# Mytilus galloprovincialis MGAL_10B006595 Eukaryotic translation initiation factor 4H [A0A8B6C3A0]

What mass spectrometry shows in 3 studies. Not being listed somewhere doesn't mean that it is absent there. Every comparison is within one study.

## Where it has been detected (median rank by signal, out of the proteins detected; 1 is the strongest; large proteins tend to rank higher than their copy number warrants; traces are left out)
- hemocytes — rank 670 of 1100 (1 study)
- gill — rank 1700 of 3600 (1 study)
- oocytes — rank 1600 of 2700 (1 study)